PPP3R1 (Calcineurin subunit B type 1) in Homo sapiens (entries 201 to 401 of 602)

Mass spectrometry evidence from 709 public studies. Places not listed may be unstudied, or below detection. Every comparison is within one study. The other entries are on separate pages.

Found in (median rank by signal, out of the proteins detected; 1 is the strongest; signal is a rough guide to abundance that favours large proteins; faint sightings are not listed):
SK-MEL-147 cells — #2500 of 8000 (1 study)
tear fluid — #1600 of 3000 (3 studies, 830 to 1700)
tumor pericytes — #2100 of 5600 (1 study)
HaCaT cells — #2200 of 5800 (3 studies, 1900 to 2600)
temporal artery — #1800 of 4200 (1 study)
teratoma — #1700 of 3400 (1 study)
OKF6/TERT1 cells — #1800 of 4100 (1 study)
skin fibroblasts — #1600 of 3300 (4 studies, 1000 to 2100)
bronchial epithelial cells (Homo sapiens with Severe acute respiratory syndrome coronavirus 2) — #2100 of 5400 (1 study)
right atrial appendage — #1800 of 3900 (1 study)
A-498 cells — #2100 of 5300 (2 studies, 2000 to 2200)
Kasumi-1 cells — #2100 of 5200 (2 studies, 2000 to 2200)
transplanted colon organoids — #2000 of 4700 (1 study)
granulosa cells — #2100 of 5200 (2 studies, 1900 to 2300)
neuroblastoma cells — #1400 of 2300 (2 studies, 540 to 2200)
Huh7 cells — #2500 of 7400 (7 studies, 1900 to 3900)
MEL202 R625G-DEG cells — #2600 of 7900 (1 study)
MDA-MB-231 cells — #2200 of 5700 (16 studies, middle half 1900 to 3300)
monocyte-derived macrophages — #2200 of 5700 (6 studies, 1100 to 3600)
liver spheroids — #2300 of 5900 (1 study)
frontal lobe — #1600 of 3000 (1 study)
right ventricle myocardium — #1500 of 2600 (1 study)
thyroid gland — #1800 of 4000 (1 study)
MV4-11 cells — #2300 of 6000 (5 studies, 1700 to 2600)
A549 cells (Homo sapiens with Severe acute respiratory syndrome coronavirus 2) — #2300 of 6000 (2 studies, 2000 to 2600)
cultured breast cell line — #2500 of 6900 (1 study)
Burkitt lymphoma tumor — #2100 of 4900 (1 study)
NB4 cells — #2100 of 4900 (2 studies, 1800 to 2400)
MO3.13 cells — #1700 of 3200 (1 study)
dermal fibroblasts — #2200 of 5400 (6 studies, 1200 to 3100)
AC16 cells — #2400 of 6500 (2 studies, 2100 to 2700)
lung — #2200 of 5300 (6 studies, 670 to 4700)
Jurkat cells — #2400 of 6500 (9 studies, middle half 2200 to 3000)
CFPAC-1 cells — #1400 of 2100 (1 study)
SK-N-BE(2)-C cells — #2100 of 4700 (1 study)
KG-1 cells — #2400 of 6000 (1 study)
occipital artery — #2000 of 4200 (1 study)
SH-SY5Y cells — #2600 of 7500 (11 studies, middle half 2300 to 3400)
endometrium — #1900 of 4000 (1 study)
HaCaT cells (Homo sapiens with Human alphaherpesvirus 1) — #2300 of 5800 (1 study)
glioma stem cells — #2800 of 8500 (2 studies, 1900 to 3800)
HAP1 cells — #2600 of 7100 (8 studies, middle half 2300 to 4100)
myotubes — #2100 of 4800 (1 study)
PANC-1 cells — #2700 of 7800 (3 studies, 2500 to 5200)
umbilical cord blood — #1400 of 2200 (1 study)
SUM159PT cells — #2300 of 5600 (4 studies, 1800 to 3300)
MEG-01 cells — #2600 of 7300 (2 studies, 2100 to 3200)
Panc 10.05 cells — #2300 of 5500 (1 study)
colon goblet cells — #2600 of 6800 (1 study)
cerebral organoids — #2400 of 6100 (4 studies, 1400 to 3000)
HSB-2 cells — #1800 of 3300 (1 study)
Purkinje cells — #1800 of 3400 (1 study)
glioblastoma cells — #2300 of 5400 (4 studies, 1100 to 2800)
pheochromocytoma cells — #1900 of 3600 (1 study)
colon — #2100 of 4500 (2 studies, 2000 to 2300)
infrarenal aorta — #1500 of 2300 (1 study)
iPSC-derived macrophages — #3000 of 9100 (1 study)
colorectal tumor — #2200 of 5100 (4 studies, 1800 to 2700)
CD8+ T cells — #1700 of 2900 (1 study)
SW48 cells — #1800 of 3400 (1 study)
peripheral blood mononuclear cells — #2500 of 6100 (4 studies, 780 to 3000)
pleura — #2300 of 5500 (1 study)
germinal vesicle oocytes — #2400 of 6000 (1 study)
SIG-M5 cells — #2400 of 5800 (1 study)
cardiac fibroblasts — #2000 of 3900 (1 study)
A549 cells (Homo sapiens with Influenza A virus) — #2900 of 8600 (3 studies, 2300 to 4900)
LOUCY cells — #1900 of 3600 (1 study)
SK-MEL-28 cells — #3300 of 11000 (1 study)
lung tumor — #2100 of 4100 (2 studies, 1900 to 2200)
CCRF-CEM cells — #1900 of 3600 (1 study)
iPSC-derived myoblasts — #2400 of 5700 (1 study)
high-grade glioma — #1900 of 3500 (2 studies, 1600 to 2200)
WM239A cells — #2800 of 7200 (1 study)
adipose-derived stem cells — #1800 of 3100 (1 study)
HepaRG cells — #1600 of 2400 (1 study)
iPS cells — #2100 of 4300 (3 studies, 1400 to 2400)
sperm — #2300 of 5000 (3 studies, 1900 to 4200)
A673 cells — #2500 of 5900 (2 studies, 2400 to 2700)
BJ fibroblasts — #1600 of 2500 (1 study)
SeAx cells — #1900 of 3500 (1 study)
bone marrow mesenchymal stromal cells — #2300 of 4800 (2 studies, 2200 to 2500)
testis — #2500 of 5700 (1 study)
stem cell-derived cerebral organoids — #2500 of 5600 (1 study)
Ewing sarcoma xenograft tumors (Homo sapiens with Mus musculus) — #2500 of 5600 (1 study)
mature monocyte-derived dendritic cells (Homo sapiens with human herpesvirus 1) — #2000 of 3800 (1 study)
H1792 cells — #1800 of 2900 (1 study)
fibroblastic foci — #1700 of 2700 (1 study)
SW480 cells — #3000 of 8200 (4 studies, 2300 to 4400)
femoral artery — #2000 of 3600 (1 study)
Tig120 fibroblasts — #2000 of 3500 (1 study)
H460 cells — #2700 of 6500 (1 study)
iPSC-derived astrocytes (Homo sapiens with JC polyomavirus) — #2900 of 7600 (1 study)
HFFF-TERT fibroblasts (Homo sapiens with Human betaherpesvirus 5) — #2800 of 7000 (2 studies, 1800 to 3900)
OVCAR-8 cells — #2700 of 6300 (2 studies, 2200 to 3100)
induced pluripotent stem cells — #3000 of 7800 (8 studies, middle half 2900 to 3400)
left ventricle myocardium — #1700 of 2700 (1 study)
Ishikawa cells — #2100 of 3900 (1 study)
ALL-SIL cells — #2000 of 3300 (1 study)
enteroids — #2700 of 6300 (1 study)
LP-1 cells — #3100 of 8100 (1 study)
iPSC-derived cardiomyocyte differentiation culture — #2300 of 4400 (1 study)
JeKo-1 cells — #2600 of 5500 (1 study)
cancer cell lines — #2800 of 6600 (1 study)
Capan-2 cells — #2100 of 3600 (2 studies, 1300 to 2800)
KMS-34 cells — #2400 of 4700 (1 study)
A549-hACE2 cells — #2900 of 6700 (1 study)
SD-1 cells — #2600 of 5700 (1 study)
THP-1 cells — #2700 of 6100 (8 studies, middle half 2300 to 3300)
A549-ACE2 cells (Homo sapiens with Severe acute respiratory syndrome coronavirus 2) — #2600 of 5400 (2 studies, 1800 to 3400)
PC-3 cells — #2900 of 6600 (6 studies, 1500 to 4800)
embryoid bodies — #3300 of 9000 (1 study)
A431 cells — #2800 of 6200 (2 studies, 2300 to 3200)
HPNE cells — #2500 of 4900 (1 study)
U251 cells — #2600 of 5400 (1 study)
iris — #1900 of 2800 (1 study)
ECRF24 cells — #2000 of 3300 (1 study)
ovarian tumor — #3100 of 7700 (2 studies, 2700 to 3500)
BT-549 cells — #3000 of 7200 (2 studies, 1900 to 4100)
myoblasts — #2100 of 3400 (1 study)
gingival fibroblasts (Homo sapiens with Human alphaherpesvirus 1) — #2600 of 5200 (1 study)
RPTEC/TERT1 cells — #1800 of 2700 (1 study)
Caki-1 cells — #2100 of 3400 (1 study)
K562 cells — #3000 of 7200 (12 studies, middle half 2500 to 3400)
monocyte-derived mature dendritic cells — #2200 of 3900 (1 study)
head and neck squamous cell carcinoma tumor — #3500 of 9200 (1 study)
interventricular septum — #2700 of 5400 (1 study)
NBL-S cells — #2300 of 3900 (1 study)
A549 cells — #3000 of 6900 (15 studies, middle half 2100 to 3800)
HFFF2 cells — #3000 of 6700 (1 study)
fibroblasts (Homo sapiens with Human betaherpesvirus 5) — #3000 of 6900 (1 study)
HEK293 cells — #3100 of 7100 (24 studies, middle half 2700 to 4300)
SiHa cells (Homo sapiens with Human papillomavirus type 16) — #2300 of 3900 (1 study)
A549-hACE2 cells (Homo sapiens with Severe acute respiratory syndrome coronavirus 2) — #3000 of 6700 (1 study)
skin organoid epidermis — #3100 of 7100 (1 study)
AML cells — #2900 of 6300 (2 studies, 1700 to 4100)
cervical squamous cell carcinoma cells — #2900 of 6300 (1 study)
22Rv1 cells — #2800 of 6000 (5 studies, 1400 to 3900)
left ventricle — #2700 of 5300 (4 studies, 2500 to 4300)
MCF7-TR cells — #2100 of 3100 (1 study)
U1 cells (Homo sapiens with Human immunodeficiency virus 1) — #3000 of 6400 (1 study)
internal thoracic artery endothelial cells — #2000 of 3000 (1 study)
MOLT-16 cells — #2100 of 3400 (1 study)
SW620 cells — #3300 of 7900 (1 study)
PEER cells — #2100 of 3400 (1 study)
liver metastasis — #3100 of 7000 (1 study)
HEK293T cells — #2800 of 5700 (27 studies, middle half 1700 to 3300)
thymus — #2100 of 3100 (1 study)
myoblasts (Homo sapiens with Zika virus) — #2100 of 3300 (1 study)
coronary artery endothelial cells — #2600 of 4800 (2 studies, 1900 to 3200)
Caki-2 cells — #2100 of 3300 (1 study)
LS180 cells — #3900 of 11000 (1 study)
breast tumor — #2100 of 3200 (1 study)
neural stem cells — #3400 of 8400 (2 studies, 3100 to 3800)
medulloblastoma — #3300 of 7700 (2 studies, 2200 to 4500)
A1847 cells — #2500 of 4400 (1 study)
Ramos cells — #2800 of 5500 (2 studies, 2400 to 3200)
colon mucosa — #2400 of 4000 (2 studies, 2000 to 2800)
trophectoderm stem cells — #2100 of 3000 (1 study)
ACHN cells — #2200 of 3400 (1 study)
HT-1080 cells — #2600 of 4600 (4 studies, 1500 to 4300)
A549-ACE2 cells — #2800 of 5400 (2 studies, 1900 to 3700)
NCI-H838 cells — #2200 of 3100 (1 study)
lentoid bodies — #3600 of 8700 (1 study)
NCI-H1650 cells — #2200 of 3300 (1 study)
LM3 cells — #2800 of 5300 (1 study)
neural progenitor cells — #3300 of 7500 (2 studies, 2200 to 4400)
P12-ICHIKAWA cells — #2200 of 3300 (1 study)
pelvis — #2800 of 5400 (1 study)
foreskin fibroblasts — #3300 of 7200 (1 study)
iPSC-derived retinal pigment epithelium — #3400 of 7600 (1 study)
melanoma — #3300 of 7400 (2 studies, 3100 to 3500)
OE33 cells — #2600 of 4600 (2 studies, 1900 to 3300)
embryonic stem cells — #3300 of 7200 (5 studies, 1900 to 4400)
HEK293A cells — #2600 of 4400 (1 study)
MKL-1 cells (Homo sapiens with Merkel cell polyomavirus) — #2500 of 3900 (1 study)
Calu-3 cells (Homo sapiens with Severe acute respiratory syndrome coronavirus 2) — #3400 of 7400 (3 studies, 2500 to 5000)
HMC3 cells — #3500 of 8100 (2 studies, 3000 to 4100)
SK-N-BE(2) cells — #2900 of 5600 (1 study)
microglia — #3400 of 7200 (1 study)
monocyte-derived mature dendritic cells (Homo sapiens with Human alphaherpesvirus 2) — #2500 of 3900 (1 study)
brainstem — #2500 of 4000 (1 study)
LPS141 cells — #3200 of 6600 (1 study)
HepG2 cells — #3600 of 8200 (5 studies, 2400 to 5300)
pancreatic tumor — #3500 of 7600 (1 study)
GP2d cells — #3100 of 6200 (1 study)
HEK293T cells (Homo sapiens with Severe acute respiratory syndrome coronavirus 2) — #2900 of 5200 (1 study)
mature monocyte-derived dendritic cells (Homo sapiens with human herpesvirus 2) — #2500 of 3800 (1 study)
HMy2.C1R cells — #3500 of 7700 (1 study)
prefrontal cortex — #2800 of 5000 (2 studies, 780 to 4900)
lung microvascular endothelial cells — #2700 of 4600 (1 study)
BJ-5ta cells — #3300 of 6400 (1 study)
RCC4 cells — #3300 of 6300 (1 study)
paraganglioma — #2400 of 3500 (1 study)
NCI-H660 cells — #4000 of 9500 (1 study)
ileum — #2500 of 3500 (1 study)
mature monocyte-derived dendritic cells — #2600 of 3800 (1 study)
aortic endothelial cells — #2500 of 3700 (1 study)
renal proximal tubular epithelial cells (Homo sapiens with BK polyomavirus) — #3600 of 7500 (1 study)
HUVEC-CS cells — #3200 of 5900 (1 study)
renal proximal tubular epithelial cells — #3600 of 7500 (1 study)
colorectal adenoma — #3300 of 6300 (2 studies, 2500 to 4200)